# PPM1F, Protein phosphatase, Mg2+/Mn2+ dependent 1F, Equus caballus

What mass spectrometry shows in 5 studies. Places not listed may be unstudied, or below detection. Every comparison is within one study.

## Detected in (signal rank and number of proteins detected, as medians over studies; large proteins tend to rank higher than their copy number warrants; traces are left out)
  right ventricle  rank 820 of 4600 (1 study)
  left ventricle  rank 990 of 3600 (2 studies, 760 to 1200)
  right atrium  rank 1000 of 3900 (2 studies, 720 to 1400)
  left atrium  rank 940 of 3100 (3 studies, 800 to 1200)
  common digital extensor tendon  rank 1300 of 3800 (1 study)
  superficial digital flexor tendon  rank 1500 of 4600 (1 study)
  myofibroblasts  rank 1300 of 3200 (1 study)
  deep digital flexor tendon  rank 1700 of 3900 (1 study)